Lavage fluid metabolites one week after intratracheal bleomycin versus saline in C57BL/6 mice (negative mode)

Intratracheal bleomycin damages lung epithelium through DNA strand breaks and is used to model pulmonary fibrosis in mice. One week after dosing, the lungs are in the acute inflammatory phase. Here, cell-free bronchoalveolar lavage fluid from male C57BL/6 mice given bleomycin or saline was compared by untargeted reversed-phase LC-MS/MS in negative ion mode.

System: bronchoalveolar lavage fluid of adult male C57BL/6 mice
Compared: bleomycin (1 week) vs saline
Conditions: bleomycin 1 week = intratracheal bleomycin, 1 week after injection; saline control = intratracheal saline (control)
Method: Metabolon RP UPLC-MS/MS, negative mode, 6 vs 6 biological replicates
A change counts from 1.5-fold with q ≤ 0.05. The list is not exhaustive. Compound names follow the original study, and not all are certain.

Of 41 compounds compared, 31 were higher and 2 lower in “bleomycin 1 week” than in “saline control”.

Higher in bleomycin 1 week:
p-Cresol sulfate: 20×, 6/6 agree, q=2e-05; Histidine: 6.5×, 6/6 agree, q=3e-06; Linoleic acid: 6.2×, 6/6 agree, q=5e-07; Equol sulfate: 5.7×, 6/6 agree, q=3e-06; Indoxyl sulfate: 5.1×, 6/6 agree, q=2e-06; LPE P-16:0 (tentative): 4.7×, 6/6 agree, q=3e-05; 2'-Deoxyuridine: 4.6×, 6/6 agree, q=4e-06; FA 18:3: 4.5×, 6/6 agree, q=2e-06; Hexanoylglycine: 4.5×, 6/6 agree, q=3e-05; Arachidonic acid: 4.2×, 6/6 agree, q=3e-06; MG 16:1 (tentative): 3.9×, 6/6 agree, q=9e-05; LPE 16:0: 3.8×, 6/6 agree, q=9e-06; MG 18:2: 3.8×, 6/6 agree, q=4e-06; Cytidine: 3.7×, 6/6 agree, q=3e-06; Uric acid: 3.6×, 6/6 agree, q=2e-05; 3-(4-Hydroxyphenyl)lactic acid: 3.4×, 6/6 agree, q=3e-06; Oleic acid or Vaccenic acid: 3.3×, 6/6 agree, q=3e-06.
Methyl glucopyranoside: 3.2×, 6/6 agree, q=3e-06; 1,5-Anhydroglucitol: 3.1×, 6/6 agree, q=2e-05; Pseudouridine: 3×, 6/6 agree, q=7e-06; Citric acid: 3×, 6/6 agree, q=1e-05; Aconitic acid: 2.9×, 6/6 agree, q=7e-06; Uridine: 2.9×, 6/6 agree, q=9e-06; Sulfate (tentative): 2.6×, 6/6 agree, q=4e-06; N-Acetylmethionine: 2.5×, 6/6 agree, q=0.0001; Thymidine: 2.5×, 6/6 agree, q=2e-05; Hippuric acid: 2.4×, 6/6 agree, q=0.0005; Methionine: 2.2×, 6/6 agree, q=9e-05; Phenylacetylglycine: 2.1×, 5/6 agree, q=0.02; Malic acid: 1.9×, 6/6 agree, q=0.002; MG 18:1: 1.7×, 6/6 agree, q=0.006.

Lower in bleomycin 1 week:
Inosine: 2.3×, 5/6 agree, q=0.03; Phenol sulfate: 1.6×, 5/6 agree, q=0.03.

Most metabolites rise, led by p-cresol sulfate (about 20-fold) and histidine. Linoleic, arachidonic and 18:3 fatty acids rise about 4- to 6-fold, and nucleosides such as cytidine, uridine and 2'-deoxyuridine also increase. Injury-induced leak of plasma into the alveoli probably contributes to this broad increase, while inosine is lower.